**Homo sapiens TRIM5 (Tripartite motif-containing protein 5) [Q9C035]**

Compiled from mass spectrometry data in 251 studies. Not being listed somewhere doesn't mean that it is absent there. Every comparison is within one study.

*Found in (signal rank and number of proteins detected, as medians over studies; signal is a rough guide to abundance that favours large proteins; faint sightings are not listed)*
ileum	rank 350 of 3500 (1 study)
cardiac organoids	rank 1300 of 6600 (1 study)
MRC-5 cells (Homo sapiens with Simian adenovirus Y25 with Severe acute respiratory syndrome coronavirus 2)	rank 1500 of 5900 (1 study)
Panc 10.05 cells	rank 1700 of 5500 (1 study)
MRC-5 cells	rank 1800 of 5900 (1 study)
ovarian tumor	rank 2100 of 7700 (2 studies, 970 to 3200)
HFFF2 cells	rank 2100 of 6700 (1 study)
TIG-3 cells	rank 2100 of 6700 (1 study)
bone marrow mesenchymal stromal cells	rank 2000 of 5800 (1 study)
iPSC-derived astrocytes (Homo sapiens with JC polyomavirus)	rank 2400 of 7600 (1 study)
foreskin fibroblasts	rank 2600 of 9000 (1 study)
synovial fibroblasts	rank 2200 of 6000 (1 study)
glioblastoma cells	rank 2700 of 8700 (2 studies, 2400 to 3000)
OKF6/TERT1 cells	rank 1900 of 4100 (1 study)
trophectoderm-like cells	rank 2800 of 8600 (1 study)
pelvis bone marrow	rank 2200 of 5500 (1 study)
A431 cells	rank 2900 of 7900 (1 study)
fibroblasts (Homo sapiens with Murine respirovirus)	rank 2800 of 7300 (1 study)
vertebra bone marrow	rank 2400 of 5400 (1 study)
articular chondrocytes	rank 2900 of 7200 (1 study)
hTERT RPE-1 cells	rank 3000 of 7800 (2 studies, 2200 to 3800)
OCI-Ly1 cells	rank 3000 of 7900 (1 study)
embryoid bodies	rank 3400 of 9500 (1 study)
kidney tubular epithelial cells	rank 3400 of 9200 (1 study)
cultured adipocytes	rank 2700 of 6000 (1 study)
H460 cells	rank 2800 of 6500 (1 study)
bronchial epithelial cells (Homo sapiens with Severe acute respiratory syndrome-related coronavirus)	rank 2600 of 5400 (1 study)
BJ-5ta cells	rank 2800 of 6400 (1 study)
LS180 cells	rank 3700 of 11000 (1 study)
NCI-H2030 cells	rank 2900 of 6500 (2 studies, 2400 to 3400)
giant cell tumor of bone cells	rank 3000 of 7000 (1 study)
dermal fibroblasts	rank 2800 of 6100 (4 studies, 2300 to 4900)
Ewing sarcoma cells	rank 3100 of 7300 (1 study)
bronchial epithelial cells (Homo sapiens with Severe acute respiratory syndrome coronavirus 2)	rank 2700 of 5400 (1 study)
bone marrow mesenchymal stem cells	rank 3100 of 7100 (1 study)
organotypic epidermis	rank 3000 of 6700 (1 study)
bronchial epithelial cells	rank 2700 of 5500 (1 study)
SK-MEL-147 cells	rank 3300 of 8000 (1 study)
kidney endothelial cells	rank 3500 of 8500 (1 study)
HT-1080 cells	rank 3500 of 8500 (2 studies, 3300 to 3700)
skin organoid epidermis	rank 3200 of 7100 (1 study)
SW1463 cells	rank 3500 of 8600 (1 study)
SUM159PT cells	rank 3100 of 6400 (2 studies, 2300 to 3900)
iPSC-derived cardioids	rank 2600 of 4600 (1 study)
A-498 cells	rank 3300 of 7400 (1 study)
blood outgrowth endothelial cells	rank 3500 of 8300 (1 study)
HFFF2 cells (Homo sapiens with Human betaherpesvirus 5)	rank 3200 of 6800 (1 study)
thoracic aorta	rank 3200 of 6800 (1 study)
blood neutrophils	rank 2800 of 5000 (1 study)
BLM cells	rank 3400 of 7700 (1 study)
iPSC-derived midbrain progenitor cells	rank 3200 of 6700 (1 study)
cardiac endothelial cells	rank 3600 of 8400 (1 study)
U2OS cells	rank 3400 of 7400 (9 studies, middle half 2800 to 4300)
ARPE-19 cells	rank 3600 of 8300 (1 study)
lung endothelial cells	rank 3700 of 8500 (1 study)
valve interstitial cells	rank 3500 of 7600 (1 study)
RCC4 cells	rank 3300 of 6300 (1 study)
meibomian gland carcinoma cells	rank 2500 of 3800 (1 study)
peripheral blood mononuclear cells	rank 3300 of 6100 (2 studies, 3100 to 3400)
HUVEC	rank 3800 of 8500 (3 studies, 2700 to 5100)
NCI-H1568 cells	rank 3500 of 7200 (1 study)
osteoblasts	rank 3600 of 7100 (1 study)
LPS141 cells	rank 3800 of 8200 (1 study)
1BR3-hTERT cells	rank 3600 of 7400 (1 study)
melanoma cells	rank 3700 of 7400 (1 study)
cancer-associated fibroblasts	rank 3500 of 6700 (2 studies, 3100 to 3900)
limbal epithelial stem cells	rank 2700 of 4100 (1 study)
EA.hy926 cells	rank 3800 of 7900 (2 studies, 3700 to 3800)
BT-474 cells	rank 3800 of 8000 (2 studies, 1600 to 6000)
liver endothelial cells	rank 3900 of 8400 (1 study)
TEX cells	rank 3500 of 6800 (1 study)
SNU-423 cells	rank 3500 of 6600 (1 study)
esophagus	rank 3400 of 6000 (1 study)
Hs 578T cells	rank 3200 of 5600 (2 studies, 3000 to 3500)
dermal lymphatic endothelial cells	rank 3000 of 4600 (1 study)
SEM cells	rank 4000 of 8100 (1 study)
OV81.2 cells	rank 3700 of 7200 (1 study)
cholangiocytes	rank 3800 of 7500 (1 study)
mammary epithelial and breast cancer cell lines	rank 2900 of 4300 (1 study)
aortic endothelial cells	rank 4100 of 8600 (1 study)
mesenchymal stem cells	rank 3500 of 6300 (1 study)
embryonic stem cells	rank 4300 of 9300 (2 studies, 3300 to 5300)
HFFF-TERT fibroblasts (Homo sapiens with human cytomegalovirus)	rank 3400 of 5800 (1 study)
NALM-6 cells	rank 4000 of 8100 (1 study)
A549-ACE2 cells (Homo sapiens with Severe acute respiratory syndrome coronavirus 2)	rank 3600 of 6300 (1 study)
dermal microvascular endothelial cells	rank 3600 of 6500 (1 study)
Calu-3 cells (Homo sapiens with Severe acute respiratory syndrome coronavirus 2)	rank 3900 of 7500 (2 studies, 2900 to 4900)
iPSC-derived microglia	rank 3700 of 6700 (2 studies, 3600 to 3800)
Jurkat cells	rank 4000 of 7600 (2 studies, 3400 to 4500)
colorectal cancer organoids	rank 3600 of 6200 (1 study)
A549-hACE2 cells (Homo sapiens with Severe acute respiratory syndrome coronavirus 2)	rank 3700 of 6700 (1 study)
iPSC-derived astrocytes	rank 3800 of 6900 (2 studies, 3400 to 4200)
HAP1 cells	rank 4000 of 7600 (5 studies, 3200 to 5300)
A549-hACE2 cells	rank 3700 of 6700 (1 study)
A549-ACE2 cells	rank 3600 of 6300 (1 study)
differentiated neural progenitor cells	rank 3500 of 5900 (1 study)
umbilical vein endothelial cells	rank 3500 of 5900 (3 studies, 2800 to 3800)
NCI-H1975 cells	rank 4100 of 7900 (1 study)
patient-derived tumoroids	rank 3800 of 6600 (1 study)
WM239A cells	rank 3900 of 7200 (1 study)
PL-21 cells	rank 3500 of 5700 (1 study)
A549 cells	rank 4000 of 7500 (13 studies, middle half 3500 to 4400)
RC-K8 cells	rank 4100 of 7800 (1 study)
T-ALL cells	rank 4000 of 7500 (1 study)
osteosarcoma cells	rank 3900 of 7100 (1 study)
Hep3B2.1-7 cells	rank 3800 of 6600 (1 study)
UT-7 cells	rank 3600 of 5900 (1 study)
PANC-1 cells	rank 4100 of 7500 (4 studies, 3600 to 5200)
luminal progenitor cells	rank 3600 of 5800 (1 study)
ML-2 cells	rank 3600 of 5800 (1 study)
1321N1 cells	rank 4900 of 11000 (1 study)
endothelial colony forming cells	rank 4300 of 8300 (1 study)
placenta barrier model	rank 4000 of 7000 (1 study)
SW1990 cells	rank 4000 of 7000 (1 study)
proximal tubular epithelial cells	rank 3800 of 6400 (1 study)
HMC3 cells	rank 4300 of 8200 (1 study)
LNCaP AI cells	rank 3900 of 6700 (1 study)
SK-MEL-28 cells	rank 5000 of 11000 (1 study)
colon cancer cells	rank 3800 of 6100 (1 study)
HFF-1 cells (Homo sapiens with Human betaherpesvirus 5)	rank 3400 of 5100 (1 study)
K562 cells	rank 4200 of 7700 (7 studies, 2300 to 5400)
T24 cells	rank 4300 of 7700 (2 studies, 3900 to 4700)
HaCaT cells (Homo sapiens with Human alphaherpesvirus 1)	rank 3700 of 5800 (1 study)
MDA-MB-231 cells	rank 4100 of 7000 (4 studies, 3800 to 6400)
MEL202 R625G-DEG cells	rank 4300 of 7900 (1 study)
H441 cells	rank 4300 of 7700 (2 studies, 4100 to 4500)
SK-MEL-2 cells	rank 4400 of 8000 (1 study)
fibroblasts	rank 4200 of 7300 (3 studies, 2900 to 5000)
LM2 cells	rank 4300 of 7400 (1 study)
QBI-293 cells	rank 4100 of 7000 (1 study)
induced pluripotent stem cells	rank 4500 of 8000 (6 studies, 3400 to 5900)
MFM223 and MDA-MB-231 cells	rank 4200 of 6900 (1 study)
iPSC-derived cardiac cells	rank 4100 of 6800 (1 study)
U-87 MG cells	rank 4500 of 7900 (2 studies, 3900 to 5000)
SNU-C5 cells	rank 4500 of 8000 (1 study)
MIA PaCa-2 cells	rank 4400 of 7800 (2 studies, 4000 to 4900)
iPSC-derived cardiomyocytes	rank 4100 of 6500 (3 studies, 3900 to 6300)
brain microvascular endothelial cells	rank 4100 of 6500 (2 studies, 3400 to 4800)
SNU-C5 cells (Homo sapiens with Escherichia coli)	rank 4900 of 9100 (1 study)
LS1034 cells	rank 4500 of 7900 (1 study)
iPSC-derived myoblasts	rank 3900 of 5700 (1 study)
OVCAR-8 cells	rank 4100 of 6300 (2 studies, 4000 to 4200)
MOLM-13 cells	rank 4500 of 7600 (2 studies, 3600 to 5400)
MDA-MB-468 cells	rank 4800 of 8800 (2 studies, 4200 to 5400)
brain endothelial cells	rank 4800 of 8500 (1 study)
Huh7 cells	rank 4900 of 9000 (4 studies, 3600 to 5600)
SD-1 cells	rank 3900 of 5700 (1 study)
AML cells	rank 3900 of 5700 (1 study)
HFF-1 cells	rank 4400 of 7200 (2 studies, 3600 to 5200)
HFFF-TERT fibroblasts (Homo sapiens with Human betaherpesvirus 5)	rank 4400 of 7000 (2 studies, 4000 to 4800)
lymphoma cell lines	rank 5000 of 9100 (1 study)
KBM-7 cells	rank 4600 of 7500 (1 study)
RS4;11 cells	rank 4000 of 5800 (1 study)
OCI-AML5 cells	rank 4100 of 5900 (1 study)
HEK293 cells	rank 5100 of 9000 (5 studies, 1900 to 6000)
BT-20 cells	rank 4800 of 8100 (1 study)
PC-3 cells	rank 4700 of 7500 (3 studies, 4600 to 5000)
colon goblet cells	rank 4500 of 6800 (1 study)
retinal pigment epithelium	rank 4600 of 7100 (1 study)
SU.86.86 cells	rank 4900 of 7900 (1 study)
EBC-1 cells	rank 4600 of 7100 (1 study)
iPSC-derived retinal pigment epithelium	rank 4800 of 7600 (1 study)
glioma stem cells	rank 5100 of 8500 (2 studies, 4700 to 5500)
cancer cell lines	rank 4600 of 6900 (2 studies, 4100 to 5000)
HaCaT cells	rank 4800 of 7700 (2 studies, 3600 to 6100)
K029A cells	rank 4400 of 6300 (1 study)
COR-L24 cells	rank 5100 of 8500 (1 study)
HCT116 cells	rank 5200 of 8700 (5 studies, 4400 to 5600)
A375 cells	rank 5300 of 9000 (1 study)
GAMG cells	rank 4700 of 7000 (2 studies, 4500 to 4800)
22Rv1 cells	rank 4800 of 7300 (1 study)
MM.1S cells	rank 4700 of 7000 (3 studies, 3700 to 4800)
LNCaP cells	rank 5300 of 8800 (1 study)
head and neck squamous cell carcinoma tumor	rank 5500 of 9200 (1 study)
OV231 cells	rank 4800 of 7200 (1 study)
lentoid bodies	rank 5300 of 8700 (1 study)
hESC-derived organoids	rank 4800 of 7200 (1 study)
colorectal tumor	rank 5800 of 10000 (1 study)
U937 cells	rank 5000 of 7300 (1 study)
cerebral organoids	rank 5200 of 7800 (1 study)
NCI-H929 cells	rank 5400 of 8500 (1 study)
colon organoids	rank 5200 of 7400 (1 study)
iPSC-derived neuronal cells	rank 5300 of 7600 (1 study)
MCF7 cells	rank 5800 of 8900 (1 study)
JJN-3 cells	rank 5700 of 8400 (1 study)
HEK293T cells	rank 5900 of 8900 (2 studies, 5100 to 6600)
HT-29 cells	rank 6100 of 9400 (2 studies, 6000 to 6200)
HepG2 cells	rank 5900 of 8900 (2 studies, 5300 to 6600)
T-REx-293 cells	rank 6000 of 8900 (1 study)
prostate cancer cells	rank 6300 of 9600 (1 study)

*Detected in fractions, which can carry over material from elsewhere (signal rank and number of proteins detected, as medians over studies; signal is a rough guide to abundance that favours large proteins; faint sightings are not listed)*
fibroblasts, cytosol (Homo sapiens with Murine respirovirus)	rank 1200 of 5900 (1 study)
fibroblasts, cytosol	rank 1400 of 6100 (1 study)

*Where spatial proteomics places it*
cytosol	U2OS cells, HEK293 cells, SGBS adipocytes, SGBS preadipocytes

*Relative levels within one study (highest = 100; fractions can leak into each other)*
HCC1937 cells 100, HCC1187 cells 98, HCC1954 cells 80, HCC70 cells 78, down to MCF7 cells 35
MDA-MB-231 cells 100, MDA-MB-468 cells 97, HCC1937 cells 79, BT-549 cells 55, down to HCC1599 cells 33
U2OS cells 100, RPE1 cells 99, HCT116 cells 47, HEK293T cells 18
HLE cells 100, HLF cells 74, Hep3B cells 70, HuH-6 cells 59, down to SNU-387 cells 29
NCI-H2030 cells 100, A431 cells 76, SK-MEL-147 cells 54, BLM cells 50, down to MCF7 cells 9
Panc 10.05 cells 100, PANC-1 cells 22, SW1990 cells 20, MIA PaCa-2 cells 12, down to AsPC-1 cells 7
HLE cells 100, HLF cells 74, Hep3B cells 70, Huh-6 cells 60, down to SNU-387 cells 28

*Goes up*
IFN-beta deltaS13 10x vs mock — human A549 lung epithelial cells carrying an ISG15-promoter Renilla reporter (AIR cells) — 1.7-fold (n=3)
EBV infection (2 days) vs uninfected — primary B cells isolated from human peripheral blood and cultured — 1.9-fold (n=3)
EBV infection (4 days) vs uninfected — primary B cells isolated from human peripheral blood and cultured — 2.2-fold (n=3)
EBV infection (7 days) vs uninfected — primary B cells isolated from human peripheral blood and cultured — 2.1-fold (n=3)
EBV infection (14 days) vs uninfected — primary B cells isolated from human peripheral blood and cultured — 2.1-fold (n=3)
EBV infection (28 days) vs uninfected — primary B cells isolated from human peripheral blood and cultured — 2-fold (n=3)
chronic heat stress 39 °C for 4 days vs 37 °C, Hsp90β knockout — human HEK293T cells — 2-fold (n=3)
MG132 vs DMSO in complete medium — human HEK293T cells — 2.4-fold (n=4)
C6L-deleted vs wild-type vaccinia virus infection (12 h) — human HFFF-TERT fibroblasts — 1.4-fold (n=3)
MG132 (from 2 h after infection) vs no MG132, in vaccinia virus infection at 12 h — human HFFF-TERT fibroblasts — 2.6-fold (n=3)
PUM2 siRNA vs non-targeting siRNA — human KGN granulosa tumor cells — 1.7-fold (n=3)
M1 polarization (LPS + IFN-gamma) vs M2 polarization (IL-4 + IL-13) — in vitro polarized macrophages derived from blood monocytes of healthy donors — 4.3-fold (n=3)
48 h after enzymatic dissociation vs undissociated monolayer — human induced pluripotent stem cell-derived retinal pigment epithelium monolayers — 1.5-fold (n=3)
FT671 vs DMSO, undifferentiated — human SH-SY5Y neuroblastoma cells — 2.2-fold (n=3)
IFNγ priming vs no priming, both infected with EPEC-1 for 2 h — human SNU-C5 colorectal cancer cells — 1.3-fold (n=2)
interferon alpha (10 ng/mL, 16 h) vs untreated — human THP-1 monocytic cells — 2-fold (n=3)
40 nM bis-HTE-dd-cGAMP for 18 h vs untreated — human THP-1 monocytic cells — 2.1-fold (n=4)
heat-inactivated MVA (12 h) vs mock-infected (12 h) — PMA-differentiated human THP-1 macrophages — 3.5-fold (n=2)
tRNALeu(TAA) transfection vs no tRNA, both with 100 nM camptothecin — human TOV-112D ovarian cancer cells treated with transfection reagent — 1.7-fold (n=3)

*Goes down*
22Rv1 prostate cancer cells vs benign RWPE-1 cells, both in MEM — human 22Rv1 prostate cancer cells vs human RWPE-1 benign prostate epithelial cells — 1.7-fold (n=3)
adrenocortical tumour vs normal adrenal tissue — adrenal gland tissue from children — 1.6-fold (n=32)
HIV-1 and SARS-CoV-2 co-infection vs mock — primary human brain astrocytes cultured from healthy cortical tissue — 1.4-fold (n=3)
cortical organoids (IDMA medium) vs undifferentiated iPSCs — 10-week cortical organoids differentiated from human induced pluripotent stem cells vs human induced pluripotent stem cells (UCLiOO017-A-1 line) — quantified only in iPSC (n=3)
conversion into adipocyte-like cells vs non-converted fibroblasts — normal human dermal fibroblasts cultured in vitro — 2.8-fold (n=6)
14 days of differentiation (PBS) vs undifferentiated — human neural stem cells differentiated in culture for 14 days vs human neural stem cells in culture — 1.8-fold (n=3)
BI03058451 (1 µM, 24 h) vs DMSO — human HEK293 cells — 1.5-fold (n=3)
CC-885 (1 µM, 24 h) vs DMSO — human HEK293 cells — 1.4-fold (n=3)
COX6B1 knockout vs wild type — human HEK293 cells — quantified only in Wild type (n=3)
HCMV infection (72 h) vs mock, in ZAP knockout cells — human HFF-1 foreskin fibroblasts — 2-fold (n=4)
vaccinia virus 6 h vs 18 h mock — human HFFF-TERT fibroblasts — 1.4-fold (n=3)
vaccinia virus 8 h vs 18 h mock — human HFFF-TERT fibroblasts — 1.7-fold (n=3)
vaccinia virus 12 h vs 18 h mock — human HFFF-TERT fibroblasts — 2-fold (n=3)
vaccinia virus 18 h vs 18 h mock — human HFFF-TERT fibroblasts — 2.3-fold (n=3)
vaccinia virus vs mock, both with AraC for 6 h — human HFFF-TERT fibroblasts — 1.4-fold (n=3)
MVA infection (12 h) vs mock-infected — human HFFF-TERT telomerase-immortalised foreskin fibroblasts — 2.6-fold (n=2)
MVA infection (18 h) vs mock-infected — human HFFF-TERT telomerase-immortalised foreskin fibroblasts — 2.7-fold (n=2)
narciclasine (24 h) vs DMSO — human HMC3 microglial cells — 1.7-fold (n=3)
Torin2 (24 h) vs DMSO — human HMC3 microglial cells — 2.5-fold (n=3)
miR-940 overexpression vs control pre-miR transfection — human HT-1080 fibrosarcoma cells — 3.2-fold (n=4)
PSTK knockout vs wild type — human HT-1080 cells — 1.6-fold (n=5)
Ngn2-induced neurons (18 days) vs hiPSCs — human hiPSC-derived Ngn2-induced neurons vs human hiPSCs — 3.4-fold (n=2)
day 2 vs day 0 of neuronal differentiation — H9 human embryonic stem cells differentiating into induced neurons by NGN2 induction — 1.4-fold (n=2)
day 6 vs day 0 of neuronal differentiation — H9 human embryonic stem cells differentiating into induced neurons by NGN2 induction — 1.4-fold (n=2)
day 8 vs day 0 of neuronal differentiation — H9 human embryonic stem cells differentiating into induced neurons by NGN2 induction — 1.3-fold (n=2)
day 10 vs day 0 of neuronal differentiation — H9 human embryonic stem cells differentiating into induced neurons by NGN2 induction — 1.7-fold (n=2)
day 12 vs day 0 of neuronal differentiation — H9 human embryonic stem cells differentiating into induced neurons by NGN2 induction — 1.5-fold (n=2)
day 7 of neuronal induction vs undifferentiated iPSCs — human iPSC-derived cells carrying doxycycline-inducible NGN2, cultured feeder-free — quantified only in iPSC (n=3)
day 14 of neuronal induction vs undifferentiated iPSCs — human iPSC-derived cells carrying doxycycline-inducible NGN2, cultured feeder-free — quantified only in iPSC (n=3)
day 3 of neuronal differentiation vs undifferentiated iPSCs — human KOLF2.1J iPSCs differentiated into neurons in culture — 2-fold (n=5)
day 7 of neuronal differentiation vs undifferentiated iPSCs — human KOLF2.1J iPSCs differentiated into neurons in culture — quantified only in day 0 (n=5)
day 10 of neuronal differentiation vs undifferentiated iPSCs — human KOLF2.1J iPSCs differentiated into neurons in culture — 5-fold (n=5)
day 14 of neuronal differentiation vs undifferentiated iPSCs — human KOLF2.1J iPSCs differentiated into neurons in culture — quantified only in day 0 (n=5)
day 21 of neuronal differentiation vs undifferentiated iPSCs — human KOLF2.1J iPSCs differentiated into neurons in culture — quantified only in day 0 (n=5)
day 3 vs day 0 of doxycycline-induced NGN3 differentiation — human NGN3-inducible iPSC-derived neurons (NGN3m line) differentiated in culture — quantified only in Day 0 (n=3)
day 5 vs day 0 of doxycycline-induced NGN3 differentiation — human NGN3-inducible iPSC-derived neurons (NGN3m line) differentiated in culture — quantified only in Day 0 (n=3)
day 7 of differentiation vs day 0 iPSCs — human Ff-I01 iPSCs differentiated into hepatocyte-like cells in 2D culture — 1.6-fold (n=3)
day 11 of differentiation vs day 0 iPSCs — human Ff-I01 iPSCs differentiated into hepatocyte-like cells in 2D culture — 1.6-fold (n=3)
LNCaP prostate cancer cells vs benign RWPE-1 cells, both in MEM — human LNCaP prostate cancer cells vs human RWPE-1 benign prostate epithelial cells — 1.7-fold (n=3)
compound T (48 h) vs DMSO — human LNCaP cells — 2.3-fold (n=3)
large cell neuroendocrine carcinoma vs adenocarcinoma — early-stage non-small cell lung cancer tumours — 1.3-fold (n=10)
doxycycline-induced expanded PABPN1 (Ala16) vs vehicle — cytosolic fraction of human MB135 myoblasts with inducible PABPN1 Ala16 — 3.1-fold (n=3)
co-culture with neural progenitor cells vs spheroids alone — human MCF-7 breast cancer cells FACS-sorted from 3D spheroids — 1.4-fold (n=4)
wheldone (1 µM, 24 h) vs DMSO — human OV231 ovarian cancer cells — 1.8-fold (n=3)
compound T (48 h) vs DMSO — human PC3 cells — 1.5-fold (n=3)
TBXT-inhibiting DARPin D4 vs control DARPin E3_5, both with IGFBP3 knockout — human UM-Chor1 chordoma cells expressing Cas9 — 1.7-fold (n=3)

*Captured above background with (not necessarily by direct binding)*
AMP-Rlig1 pull-down vs bead control, unstressed cells — pull-downs with recombinant AMP-Rlig1 from lysates of human HEK293 Rlig1-knockout cells vs pull-downs with beads alone from lysates of human HEK293 Rlig1-knockout cells — quantified only in AMP-Rlig1 (n=3)
K57A-Rlig1 pull-down vs bead control, unstressed cells — pull-downs with recombinant K57A-Rlig1 from lysates of human HEK293 Rlig1-knockout cells vs pull-downs with beads alone from lysates of human HEK293 Rlig1-knockout cells — quantified only in K57A-Rlig1 (n=3)
K57A-Rlig1 pull-down vs bead control, menadione-treated cells — pull-downs with recombinant K57A-Rlig1 from lysates of human HEK293 Rlig1-knockout cells vs pull-downs with beads alone from lysates of human HEK293 Rlig1-knockout cells — quantified only in K57A-Rlig1 (n=3)
FLAG-SCRIB pull-down vs control pull-down — anti-FLAG pull-downs from human HEK293T cells — quantified only in SCRIB bait (n=9)
673A-Ald probe pull-down vs DMSO no-probe control — streptavidin pull-downs from human cells with doxycycline-induced NRAS Q61R expression after 14 days of senescence induction — quantified only in 673A-Ald probe (n=4)
673A-MA probe pull-down vs DMSO no-probe control — streptavidin pull-downs from human cells with doxycycline-induced NRAS Q61R expression after 14 days of senescence induction — quantified only in 673A-MA probe (n=4)
HA-tagged wild-type ClC-5 pull-down vs control pull-down — anti-HA pull-downs from human renal proximal tubule epithelial cells with CLCN5 deleted — 3.1-fold (n=3)
GFP-VPS4a pull-down vs GFP control pull-down — anti-GFP pull-downs from human U2OS cells — quantified only in VPS4a bait (n=3)
MX2-TurboID fusion vs TurboID released from MX2 (T2A control), no interferon — streptavidin pull-downs of biotinylated proteins from human U87-MG cells expressing doxycycline-induced MX2 constructs with TurboID — 2.4-fold (n=4)

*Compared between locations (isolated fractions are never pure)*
nucleus vs cytosol, resting cells — Homo sapiens CD4+ T cells — 4-fold lower (n=3)
membrane/organelle fraction vs cytosol, resting cells — Homo sapiens CD4+ T cells — 3.6-fold lower (n=3)
foreskin fibroblasts vs H9 embryonic stem cells — Homo sapiens — 1.4-fold higher (n=3)
HLE cells vs PH5CH hepatocytes — Homo sapiens — 2.5-fold higher (n=3)
hiPS cells vs HEK293 cells, both carrying inducible KRAB-dCas9 — Homo sapiens — 10-fold higher (n=3)

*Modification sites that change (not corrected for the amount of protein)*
S3 phosphorylation (Q9C035): vvDD-IL2 vaccinia virus infection vs mock — human PANC-1 pancreatic carcinoma cells — 2.2-fold higher (n=4)
S86 phosphorylation (Q9C035): Salmonella infection (2 h) vs uninfected — human HCT116 cells — 1.9-fold higher (n=3)
S86 phosphorylation (Q9C035): cisplatin for 24 h vs untreated, V5 control cells — human OVCAR5 ovarian cancer cells — 3.1-fold lower (n=4)
S86 phosphorylation (Q9C035): cisplatin for 24 h vs untreated, V5-CT45 cells — human OVCAR5 ovarian cancer cells — 2.5-fold lower (n=4)